**DMR6 Protein DOWNY MILDEW RESISTANCE 6, Arabidopsis thaliana**

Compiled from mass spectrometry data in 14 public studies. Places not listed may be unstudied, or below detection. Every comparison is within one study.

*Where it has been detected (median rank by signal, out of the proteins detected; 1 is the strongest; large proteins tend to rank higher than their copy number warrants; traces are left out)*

• whole plant  rank 3200 of 6200 (3 studies, 2000 to 3900)
• root  rank 4200 of 7800 (2 studies, 3100 to 5300)
• seed  rank 4400 of 7800 (1 study)

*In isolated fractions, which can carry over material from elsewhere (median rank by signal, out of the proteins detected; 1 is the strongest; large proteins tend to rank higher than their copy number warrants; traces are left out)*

• seed, polysomes  rank 1400 of 6400 (1 study)

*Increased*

• ciaf1-1 mutant vs wild type Col-0 — leaves of mature rosette of Arabidopsis thaliana — 2.1-fold (n=2)
• iron deficiency vs control — rosette leaves of hydroponically grown Arabidopsis thaliana Col-0 plants — 2.1-fold (n=4)
• pNHP1 line vs wild type — leaves of 28-day-old Arabidopsis thaliana plants — 24-fold (n=3)
• pNHP2 line vs wild type — leaves of 28-day-old Arabidopsis thaliana plants — 25-fold (n=3)
• gnat7 knockout vs wild type — rosette leaves of 7-week-old Arabidopsis thaliana Col-0 plants grown in short days — 1.6-fold (n=4)
• Cvi-0 vs Col-0, imbibed seeds, monosomal fraction — seeds of Arabidopsis thaliana accession Cvi-0 vs seeds of Arabidopsis thaliana accession Col-0 — 4.2-fold (n=3)
• Cvi-0 vs Col-0, imbibed seeds, polysomal fraction — seeds of Arabidopsis thaliana accession Cvi-0 vs seeds of Arabidopsis thaliana accession Col-0 — 5.5-fold (n=3)
• snap33-1 mutant vs wild type — 12-day-old Arabidopsis thaliana seedlings — 3.8-fold (n=3)
• var1-1 mutant vs wild type, under cold stress at 12 °C — whole Arabidopsis thaliana plants — quantified only in var1 cold (n=3)
• carbon starvation vs control with carbon — Arabidopsis thaliana Col-0 plants — 3.9-fold (n=4)
• nitrogen starvation vs control with nitrogen, in atg5 knockout — Arabidopsis thaliana plants — 22-fold (n=4)
• carbon starvation vs control with carbon, in atg7 knockout — Arabidopsis thaliana plants — 3.4-fold (n=4)
• nitrogen starvation vs control with nitrogen, in atg7 knockout — Arabidopsis thaliana plants — 17-fold (n=4); this study has 2 more such comparisons

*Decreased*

• lon1-1 mutant vs wild type Col-0 — 8-day-old dark-grown seedlings of Arabidopsis thaliana — 1.6-fold (n=3)